# ALPL (Alkaline phosphatase) in Equus caballus

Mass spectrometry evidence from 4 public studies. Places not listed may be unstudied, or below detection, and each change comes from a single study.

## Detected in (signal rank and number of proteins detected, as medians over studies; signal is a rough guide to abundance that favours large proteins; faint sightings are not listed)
- seminal plasma [rank 46 of 550 (1 study)]
- myofibroblasts [rank 750 of 3200 (1 study)]
- endometrium [rank 730 of 2000 (1 study)]
- dental pulp [rank 490 of 880 (1 study)]